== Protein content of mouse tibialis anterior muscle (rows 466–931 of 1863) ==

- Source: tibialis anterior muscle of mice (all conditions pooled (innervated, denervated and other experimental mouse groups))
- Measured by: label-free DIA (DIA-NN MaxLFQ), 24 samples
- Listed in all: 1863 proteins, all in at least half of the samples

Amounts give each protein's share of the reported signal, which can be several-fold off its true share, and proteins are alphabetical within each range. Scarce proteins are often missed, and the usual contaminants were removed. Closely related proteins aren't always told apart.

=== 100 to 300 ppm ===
Gene	Name
Actn1	Alpha-actinin-1
Acyp2	Acylphosphatase-2
Ahcy	Adenosylhomocysteinase
Aifm1	Apoptosis-inducing factor 1, mitochondrial
Akr1a1	Aldo-keto reductase family 1 member A1
Akr7a2	Aflatoxin B1 aldehyde reductase member 2
Anxa2	Annexin A2
Bphl	Serine hydrolase BPHL
Cacnb1	Voltage-dependent L-type calcium channel subunit beta-1
Capn1	Calpain-1 catalytic subunit
Cct8	T-complex protein 1 subunit theta
Cltc	Clathrin heavy chain 1
Cuta	Protein CutA
Cyb5r1	NADH-cytochrome b5 reductase 1
Dars1	Aspartate--tRNA ligase, cytoplasmic
Ddt	D-dopachrome decarboxylase
Dhdh	Trans-1,2-dihydrobenzene-1,2-diol dehydrogenase
Dhrs7c	Dehydrogenase/reductase SDR family member 7C
Dnm1l	Dynamin-1-like protein
Dstn	Destrin
G3bp1	Ras GTPase-activating protein-binding protein 1
Gart	Trifunctional purine biosynthetic protein adenosine-3
Glud1	Glutamate dehydrogenase 1, mitochondrial
Hibch	3-hydroxyisobutyryl-CoA hydrolase, mitochondrial
Hspg2	Basement membrane-specific heparan sulfate proteoglycan core protein
Idh1	Isocitrate dehydrogenase [NADP] cytoplasmic
Igkc	Immunoglobulin kappa constant
Kgd4	Alpha-ketoglutarate dehydrogenase component 4
Kyat1	Kynurenine--oxoglutarate transaminase 1
Lamb1	Laminin subunit beta-1
Lmnb1	Lamin-B1
Lrpprc	Leucine-rich PPR motif-containing protein, mitochondrial
Mapk12	Mitogen-activated protein kinase 12
Mfap5	Microfibrillar-associated protein 5
Mug1	Murinoglobulin-1
Ndufb11	NADH dehydrogenase [ubiquinone] 1 beta subcomplex subunit 11, mitochondrial
Npm1	Nucleophosmin
Nt5c3a	Cytosolic 5'-nucleotidase 3A
P01864	Ig gamma-2A chain C region secreted form
Pa2g4	Proliferation-associated protein 2G4
Pakap	PALM2-AKAP2 fusion protein
Pdk2	[Pyruvate dehydrogenase (acetyl-transferring)] kinase isozyme 2, mitochondrial
Pfn2	Profilin-2
Phkb	Phosphorylase b kinase regulatory subunit beta
Ppp3ca	Protein phosphatase 3 catalytic subunit alpha
Psma3	Proteasome subunit alpha type-3
Psmb4	Proteasome subunit beta type-4
Psmb7	Proteasome subunit beta type-7
Psmc4	26S proteasome regulatory subunit 6B
Psmd1	26S proteasome non-ATPase regulatory subunit 1
Psmd3	26S proteasome non-ATPase regulatory subunit 3
Rab11b	Ras-related protein Rab-11B
Rac1	Ras-related C3 botulinum toxin substrate 1
Rpl12	Large ribosomal subunit protein uL11
Rpl17	Large ribosomal subunit protein uL22
Rpl7	Large ribosomal subunit protein uL30
Rps13	Small ribosomal subunit protein uS15
Rps3a	Small ribosomal subunit protein eS1
Serpina1a	Alpha-1-antitrypsin 1-1
Skp1	S-phase kinase-associated protein 1
Smtnl2	Smoothelin-like protein 2
Snta1	Alpha-1-syntrophin
Sptb	Spectrin beta chain, erythrocytic
Trim54	Tripartite motif-containing protein 54

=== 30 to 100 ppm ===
Gene	Description
Aars1	Alanine--tRNA ligase, cytoplasmic
Abce1	ATP-binding cassette sub-family E member 1
Abcf2	ATP-binding cassette sub-family F member 2
Abhd11	sn-1-specific diacylglycerol lipase ABHD11
Acad10	Acyl-CoA dehydrogenase family member 10
Acad9	Complex I assembly factor ACAD9, mitochondrial
Acadsb	Short/branched chain specific acyl-CoA dehydrogenase, mitochondrial
Acp1	Low molecular weight phosphotyrosine protein phosphatase
Actn4	Alpha-actinin-4
Actr1a	Alpha-centractin
Actr2	Actin-related protein 2
Adh1	Alcohol dehydrogenase 1
Adh5	Alcohol dehydrogenase class-3
Adipoq	Adiponectin
Adk	Adenosine kinase
Adprhl1	Inactive ADP-ribosyltransferase ARH2
Agpat3	1-acyl-sn-glycerol-3-phosphate acyltransferase gamma
Ahsa1	Activator of 90 kDa heat shock protein ATPase homolog 1
Ak3	GTP:AMP phosphotransferase AK3, mitochondrial
Aldh5a1	Succinate-semialdehyde dehydrogenase, mitochondrial
Ank1	Ankyrin-1
Aoc3	Amine oxidase [copper-containing] 3
Arhgdia	Rho GDP-dissociation inhibitor 1
Arl6ip5	PRA1 family protein 3
Armt1	Damage-control phosphatase ARMT1
Art3	Ecto-ADP-ribosyltransferase 3
Atad3a	ATPase family AAA domain-containing protein 3A
Atic	Bifunctional purine biosynthesis protein ATIC
Atp5f1d	ATP synthase F(1) complex subunit delta, mitochondrial
Atp5mk	ATP synthase F(0) complex subunit k, mitochondrial
Atp6v1a	V-type proton ATPase catalytic subunit A
Auh	Methylglutaconyl-CoA hydratase, mitochondrial
Banf1	Barrier-to-autointegration factor
Bpgm	Bisphosphoglycerate mutase
Bpnt1	3'(2'),5'-bisphosphate nucleotidase 1
Bsg	Basigin
C3	Complement C3
Cab39	Calcium-binding protein 39
Calr	Calreticulin
Calu	Calumenin
Camk2a	Calcium/calmodulin-dependent protein kinase type II subunit alpha
Camk2d	Calcium/calmodulin-dependent protein kinase type II subunit delta
Cand2	Cullin-associated NEDD8-dissociated protein 2
Canx	Calnexin
Cap1	Adenylyl cyclase-associated protein 1
Cap2	Adenylyl cyclase-associated protein 2
Capn2	Calpain-2 catalytic subunit
Capn3	Calpain-3
Capns1	Calpain small subunit 1
Carnmt1	Carnosine N-methyltransferase
Cat	Catalase
Cav1	Caveolin-1
Cavin4	Caveolae-associated protein 4
Cbr4	3-oxoacyl-[acyl-carrier-protein] reductase
Ccdc124	Coiled-coil domain-containing protein 124
Cct6a	T-complex protein 1 subunit zeta
Cd36	Platelet glycoprotein 4
Cdc42	Cell division control protein 42 homolog
Cdh13	Cadherin-13
Cdv3	Protein CDV3
Cenpv	Centromere protein V
Ces1d	Carboxylesterase 1D
Cilp2	Cartilage intermediate layer protein 2
Clip1	CAP-Gly domain-containing linker protein 1
Cmpk1	UMP-CMP kinase
Cmya5	Cardiomyopathy-associated protein 5
Col15a1	Collagen alpha-1(XV) chain
Col4a1	Collagen alpha-1(IV) chain
Col6a6	Collagen alpha-6(VI) chain
Cops2	COP9 signalosome complex subunit 2
Cops4	COP9 signalosome complex subunit 4
Coq3	Ubiquinone biosynthesis O-methyltransferase, mitochondrial
Coq5	2-methoxy-6-polyprenyl-1,4-benzoquinol methylase, mitochondrial
Coq7	NADPH-dependent 3-demethoxyubiquinone 3-hydroxylase, mitochondrial
Cpt2	Carnitine O-palmitoyltransferase 2, mitochondrial
Crip1	Cysteine-rich protein 1
Crip2	Cysteine-rich protein 2
Crk	Adapter molecule crk
Crkl	Crk-like protein
Csde1	Cold shock domain-containing protein E1
Cse1l	Exportin-2
Csnk1a1	Casein kinase I isoform alpha
Cst3	Cystatin-C
Cstb	Cystatin-B
Ctbp1	C-terminal-binding protein 1
Ctsl	Procathepsin L
Cul5	Cullin-5
Dctn2	Dynactin subunit 2
Ddb1	DNA damage-binding protein 1
Ddost	Dolichyl-diphosphooligosaccharide--protein glycosyltransferase 48 kDa subunit
Ddx1	ATP-dependent RNA helicase DDX1
Ddx3x	ATP-dependent RNA helicase DDX3X
Dhrs4	Dehydrogenase/reductase SDR family member 4
Dnaja2	DnaJ homolog subfamily A member 2
Dnajb4	DnaJ homolog subfamily B member 4
Dnpep	Aspartyl aminopeptidase
Dpep1	Dipeptidase 1
Dpp3	Dipeptidyl peptidase 3
Dpt	Dermatopontin
Dpysl2	Dihydropyrimidinase-related protein 2
Dtna	Dystrobrevin alpha
Dusp23	Dual specificity protein phosphatase 23
Dusp29	Dual specificity phosphatase 29
Dync1h1	Cytoplasmic dynein 1 heavy chain 1
Dysf	Dysferlin
Eef1d	Elongation factor 1-delta
Ehd1	EH domain-containing protein 1
Ehd4	EH domain-containing protein 4
Eif2s1	Eukaryotic translation initiation factor 2 subunit 1
Eif2s3x	Eukaryotic translation initiation factor 2 subunit 3, X-linked
Eif3a	Eukaryotic translation initiation factor 3 subunit A
Eif3c	Eukaryotic translation initiation factor 3 subunit C
Eif3e	Eukaryotic translation initiation factor 3 subunit E
Eif3i	Eukaryotic translation initiation factor 3 subunit I
Eif4a2	Eukaryotic initiation factor 4A-II
Eif4e3	Eukaryotic translation initiation factor 4E type 3
Eif5	Eukaryotic translation initiation factor 5
Eml1	Echinoderm microtubule-associated protein-like 1
Eml2	Echinoderm microtubule-associated protein-like 2
Endog	Endonuclease G, mitochondrial
Epdr1	Mammalian ependymin-related protein 1
Eprs1	Bifunctional glutamate/proline--tRNA ligase
Esyt1	Extended synaptotagmin-1
Exoc4	Exocyst complex component 4
Fahd1	Oxaloacetate tautomerase FAHD1, mitochondrial
Fahd2a	Oxaloacetate tautomerase Fahd2a, mitochondrial
Fau	Ubiquitin-like FUBI-ribosomal protein eS30 fusion protein
Fech	Ferrochelatase, mitochondrial
Fgb	Fibrinogen beta chain
Fhl3	Four and a half LIM domains protein 3
Fkbp4	Peptidyl-prolyl cis-trans isomerase FKBP4
Flna	Filamin-A
Fnta	Protein farnesyltransferase/geranylgeranyltransferase type-1 subunit alpha
Fsd2	Fibronectin type III and SPRY domain-containing protein 2
Gars1	Glycine--tRNA ligase
Gdi1	Rab GDP dissociation inhibitor alpha
Glod4	Glyoxalase domain-containing protein 4
Glrx3	Glutaredoxin-3
Gpt	Alanine aminotransferase 1
Gpx3	Glutathione peroxidase 3
Grb2	Growth factor receptor-bound protein 2
Grhpr	Glyoxylate reductase/hydroxypyruvate reductase
Gsn	Gelsolin
Gsr	Glutathione reductase, mitochondrial
Gsta4	Glutathione S-transferase A4
Gstm5	Glutathione S-transferase Mu 5
Gtf2i	General transcription factor II-I
H1-2	Histone H1.2
H2ax	Histone H2AX
Hagh	Hydroxyacylglutathione hydrolase, mitochondrial
Hdgf	Hepatoma-derived growth factor
Hdhd2	Haloacid dehalogenase-like hydrolase domain-containing protein 2
Hnrnpa2b1	Heterogeneous nuclear ribonucleoproteins A2/B1
Hnrnpa3	Heterogeneous nuclear ribonucleoprotein A3
Hnrnph1	Heterogeneous nuclear ribonucleoprotein H
Hnrnpk	Heterogeneous nuclear ribonucleoprotein K
Hnrnpu	Heterogeneous nuclear ribonucleoprotein U
Hsd11b1	11-beta-hydroxysteroid dehydrogenase 1
Hsp90b1	Endoplasmin
Hspa1b/Hspa1a	Heat shock 70 kDa protein 1B
Hspa4	Heat shock 70 kDa protein 4
Hspb3	Heat shock protein beta-3
Hspb8	Heat shock protein beta-8
Iars2	Isoleucine--tRNA ligase, mitochondrial
Ide	Insulin-degrading enzyme
Iqgap1	Ras GTPase-activating-like protein IQGAP1
Irgm1	Immunity-related GTPase family M protein 1
Itgb1	Integrin beta-1
Itpa	Inosine triphosphate pyrophosphatase
Jph1	Junctophilin-1
Kera	Keratocan
Kng1	Kininogen-1
Kpna3	Importin subunit alpha-4
Kpnb1	Importin subunit beta-1
Lactb2	Endoribonuclease LACTB2
Lancl1	Glutathione S-transferase LANCL1
Lap3	Cytosol aminopeptidase
Lin7c	Protein lin-7 homolog C
Lmnb2	Lamin-B2
Lrrc20	Leucine-rich repeat-containing protein 20
Lta4h	Leukotriene A-4 hydrolase
Maob	Amine oxidase [flavin-containing] B
Map2k3	Dual specificity mitogen-activated protein kinase kinase 3
Map2k6	Dual specificity mitogen-activated protein kinase kinase 6
Map3k20	Mitogen-activated protein kinase kinase kinase 20
Mapk1	Mitogen-activated protein kinase 1
Mapt	Microtubule-associated protein tau
Mars1	Methionine--tRNA ligase, cytoplasmic
Mat2a	S-adenosylmethionine synthase isoform type-2
Mavs	Mitochondrial antiviral-signaling protein
Mccc1	Methylcrotonoyl-CoA carboxylase subunit alpha, mitochondrial
Mccc2	Methylcrotonoyl-CoA carboxylase beta chain, mitochondrial
Mcu	Calcium uniporter protein, mitochondrial
Me3	NADP-dependent malic enzyme, mitochondrial
Memo1	Protein MEMO1
Metap2	Methionine aminopeptidase 2
Mgst3	Glutathione S-transferase 3, mitochondrial
Mpi	Mannose-6-phosphate isomerase
Mpst	3-mercaptopyruvate sulfurtransferase
Msn	Moesin
Msra	Mitochondrial peptide methionine sulfoxide reductase
Mtatp8	ATP synthase F(0) complex subunit 8
Mtnd4	NADH-ubiquinone oxidoreductase chain 4
Mtnd5	NADH-ubiquinone oxidoreductase chain 5
Mtpn	Myotrophin
Mtx2	Metaxin-2
Mvp	Major vault protein
Myh11	Myosin-11
Myh9	Myosin-9
Myl4	Myosin light chain 4
Myl9	Myosin regulatory light polypeptide 9
Mylk	Myosin light chain kinase, smooth muscle
Myom3	Myomesin-3
Mypn	Myopalladin
Nampt	Nicotinamide phosphoribosyltransferase
Nars1	Asparagine--tRNA ligase, cytoplasmic
Naxd	ATP-dependent (S)-NAD(P)H-hydrate dehydratase
Ncl	Nucleolin
Ncln	BOS complex subunit NCLN
Ndufa1	NADH dehydrogenase [ubiquinone] 1 alpha subcomplex subunit 1
Ndufa11	NADH dehydrogenase [ubiquinone] 1 alpha subcomplex subunit 11
Ndufb6	NADH dehydrogenase [ubiquinone] 1 beta subcomplex subunit 6
Ndufs4	NADH dehydrogenase [ubiquinone] iron-sulfur protein 4, mitochondrial
Ndufs6	NADH dehydrogenase [ubiquinone] iron-sulfur protein 6, mitochondrial
Ndufv3	NADH dehydrogenase [ubiquinone] flavoprotein 3, mitochondrial
Nid2	Nidogen-2
Nit2	Omega-amidase NIT2
Nnt	NAD(P) transhydrogenase, mitochondrial
Nqo1	NAD(P)H dehydrogenase [quinone] 1
Nqo2	Ribosyldihydronicotinamide dehydrogenase [quinone]
Nrap	Nebulin-related-anchoring protein
Ola1	Obg-like ATPase 1
Opa1	Dynamin-like GTPase OPA1, mitochondrial
Oplah	5-oxoprolinase
Orm1	Alpha-1-acid glycoprotein 1
Oxsr1	Serine/threonine-protein kinase OSR1
Pafah1b1	Platelet-activating factor acetylhydrolase IB subunit beta
Pc	Pyruvate carboxylase, mitochondrial
Pccb	Propionyl-CoA carboxylase beta chain, mitochondrial
Pcyox1	Prenylcysteine oxidase 1
Pdcd6ip	Programmed cell death 6-interacting protein
Pdk4	[Pyruvate dehydrogenase (acetyl-transferring)] kinase isozyme 4, mitochondrial
Pdlim1	PDZ and LIM domain protein 1
Pdpr	Pyruvate dehydrogenase phosphatase regulatory subunit, mitochondrial
Pfdn6	Prefoldin subunit 6
Pgk2	Phosphoglycerate kinase 2
Pgm5	Phosphoglucomutase-like protein 5
Pitpna	Phosphatidylinositol transfer protein alpha isoform
Plin4	Perilipin-4
Pmpca	Mitochondrial-processing peptidase subunit alpha
Pon3	Serum paraoxonase/lactonase 3
Ppa1	Inorganic pyrophosphatase
Ppa2	Inorganic pyrophosphatase 2, mitochondrial
Ppib	Peptidyl-prolyl cis-trans isomerase B
Ppid	Peptidyl-prolyl cis-trans isomerase D
Ppif	Peptidyl-prolyl cis-trans isomerase F, mitochondrial
Ppp1ca	Serine/threonine-protein phosphatase PP1-alpha catalytic subunit
Ppp1r3a	Protein phosphatase 1 regulatory subunit 3A
Ppp1r7	Protein phosphatase 1 regulatory subunit 7
Ppp2cb/Ppp2ca	Serine/threonine-protein phosphatase 2A catalytic subunit beta isoform
Ppp2r2a	Serine/threonine-protein phosphatase 2A 55 kDa regulatory subunit B alpha isoform
Ppp2r5a	Serine/threonine-protein phosphatase 2A 56 kDa regulatory subunit alpha isoform
Ppp3cb	Serine/threonine-protein phosphatase 2B catalytic subunit beta isoform
Prkaa2	5'-AMP-activated protein kinase catalytic subunit alpha-2
Prkab2	5'-AMP-activated protein kinase subunit beta-2
Prkacb	cAMP-dependent protein kinase catalytic subunit beta
Prkar1a	cAMP-dependent protein kinase type I-alpha regulatory subunit
Prxl2b	Prostamide/prostaglandin F synthase
Psma2	Proteasome subunit alpha type-2
Psma4	Proteasome subunit alpha type-4
Psma7	Proteasome subunit alpha type-7
Psmb1	Proteasome subunit beta type-1
Psmb2	Proteasome subunit beta type-2
Psmb3	Proteasome subunit beta type-3
Psmc3	26S proteasome regulatory subunit 6A
Psmc5	26S proteasome regulatory subunit 8
Psmc6	26S proteasome regulatory subunit 10B
Psmd12	26S proteasome non-ATPase regulatory subunit 12
Psmd13	26S proteasome non-ATPase regulatory subunit 13
Psmd2	26S proteasome non-ATPase regulatory subunit 2
Psmd6	26S proteasome non-ATPase regulatory subunit 6
Psmd7	26S proteasome non-ATPase regulatory subunit 7
Psmd8	26S proteasome non-ATPase regulatory subunit 8
Psme2	Proteasome activator complex subunit 2
Ptpn11	Tyrosine-protein phosphatase non-receptor type 11
Pygl	Glycogen phosphorylase, liver form
Pzp	Pregnancy zone protein
Rab10	Ras-related protein Rab-10
Rab18	Ras-related protein Rab-18
Rab21	Ras-related protein Rab-21
Rars1	Arginine--tRNA ligase, cytoplasmic
Rbm3	RNA-binding protein 3
Rnh1	Ribonuclease inhibitor
Rpl10a	Large ribosomal subunit protein uL1
Rpl13	Large ribosomal subunit protein eL13
Rpl13a	Large ribosomal subunit protein uL13
Rpl14	Large ribosomal subunit protein eL14
Rpl15	Large ribosomal subunit protein eL15
Rpl18a	Large ribosomal subunit protein eL20
Rpl21	Large ribosomal subunit protein eL21
Rpl26	Large ribosomal subunit protein uL24
Rpl27	Large ribosomal subunit protein eL27
Rpl27a	Large ribosomal subunit protein uL15
Rpl3	Large ribosomal subunit protein uL3
Rpl36	Large ribosomal subunit protein eL36
Rpl36a	Large ribosomal subunit protein eL42
Rpl38	Large ribosomal subunit protein eL38
Rpl4	Large ribosomal subunit protein uL4
Rpl5	Large ribosomal subunit protein uL18
Rpl6	Large ribosomal subunit protein eL6
Rpl8	Large ribosomal subunit protein uL2
Rplp0	Large ribosomal subunit protein uL10
Rplp2	Large ribosomal subunit protein P2
Rpn1	Dolichyl-diphosphooligosaccharide--protein glycosyltransferase subunit 1
Rps10	Small ribosomal subunit protein eS10
Rps11	Small ribosomal subunit protein uS17
Rps12	Small ribosomal subunit protein eS12
Rps14	Small ribosomal subunit protein uS11
Rps17	Small ribosomal subunit protein eS17
Rps19	Small ribosomal subunit protein eS19
Rps21	Small ribosomal subunit protein eS21
Rps23	Small ribosomal subunit protein uS12
Rps25	Small ribosomal subunit protein eS25
Rps28	Small ribosomal subunit protein eS28
Rps29	Small ribosomal subunit protein uS14
Rps5	Small ribosomal subunit protein uS7
Rps6	Small ribosomal subunit protein eS6
Rps8	Small ribosomal subunit protein eS8
RtcA	RNA 3'-terminal phosphate cyclase
Rtn4ip1	NAD(P)H oxidoreductase RTN4IP1, mitochondrial
RTRAF	RNA transcription, translation and transport factor protein
S100a10	Protein S100-A10
Scp2	Sterol carrier protein 2
Scrn3	Secernin-3
Sdhc	Succinate dehydrogenase cytochrome b560 subunit, mitochondrial
Sec23a	Protein transport protein Sec23A
Selenbp1	Methanethiol oxidase
Septin7	Septin-7
Serbp1	SERPINE1 mRNA-binding protein 1
Serpina1b	Alpha-1-antitrypsin 1-2
Serpina1e	Alpha-1-antitrypsin 1-5
Serpina3n	Serine protease inhibitor A3N
Serpinb1a	Leukocyte elastase inhibitor A
Serpinc1	Antithrombin-III
Sgcb	Beta-sarcoglycan
Sgcg	Gamma-sarcoglycan
Sirt2	NAD-dependent protein deacetylase sirtuin-2
Slc25a20	Mitochondrial carnitine/acylcarnitine carrier protein
Slc27a1	Long-chain fatty acid transport protein 1
Slc4a1	Band 3 anion transport protein
Sms	Spermine synthase
Snd1	Staphylococcal nuclease domain-containing protein 1
Speg	Striated muscle-specific serine/threonine-protein kinase
Spryd4	SPRY domain-containing protein 4
Stat5b	Signal transducer and activator of transcription 5B
Stbd1	Starch-binding domain-containing protein 1
Stip1	Stress-induced-phosphoprotein 1
Suclg2	Succinate--CoA ligase [GDP-forming] subunit beta, mitochondrial
Sugt1	Protein SGT1 homolog
Suox	Sulfite oxidase, mitochondrial
Surf4	Surfeit locus protein 4
Syncrip	Heterogeneous nuclear ribonucleoprotein Q
Synpo	Synaptopodin
Synpo2l	Synaptopodin 2-like protein
Tagln	Transgelin
Tfam	Transcription factor A, mitochondrial
Tgfbi	Transforming growth factor-beta-induced protein ig-h3
Thbs4	Thrombospondin-4
Thop1	Thimet oligopeptidase
Tmed10	Transmembrane emp24 domain-containing protein 10
Tmed4	Transmembrane emp24 domain-containing protein 4
Tmem11	Transmembrane protein 11, mitochondrial
Tmem38a	Trimeric intracellular cation channel type A
Tom1	Target of Myb1 membrane trafficking protein
Tpp1	Tripeptidyl-peptidase 1
Trap1	Heat shock protein 75 kDa, mitochondrial
Trdn	Triadin
Tst	Thiosulfate sulfurtransferase
Tuba1a	Tubulin alpha-1A chain
Tuba8	Tubulin alpha-8 chain
Twf2	Twinfilin-2
Txnl1	Thioredoxin-like protein 1
Txnrd1	Thioredoxin reductase 1, cytoplasmic
Ube2k	Ubiquitin-conjugating enzyme E2 K
Ube2l3	Ubiquitin-conjugating enzyme E2 L3
Ube2v2	Ubiquitin-conjugating enzyme E2 variant 2
Ufc1	Ubiquitin-fold modifier-conjugating enzyme 1
Unc45b	Protein unc-45 homolog B
Uqcr10	Cytochrome b-c1 complex subunit 9
Uqcrh	Cytochrome b-c1 complex subunit 6, mitochondrial
Usp14	Ubiquitin carboxyl-terminal hydrolase 14
Usp47	Ubiquitin carboxyl-terminal hydrolase 47
Usp5	Ubiquitin carboxyl-terminal hydrolase 5
Vars1	Valine--tRNA ligase
Vps28	Vacuolar protein sorting-associated protein 28 homolog
Vps29	Vacuolar protein sorting-associated protein 29
Vps35	Vacuolar protein sorting-associated protein 35
Vps4a	Vacuolar protein sorting-associated protein 4A
Wdr1	WD repeat-containing protein 1
Xirp1	Xin actin-binding repeat-containing protein 1
Xirp2	Xin actin-binding repeat-containing protein 2
Ywhaz	14-3-3 protein zeta/delta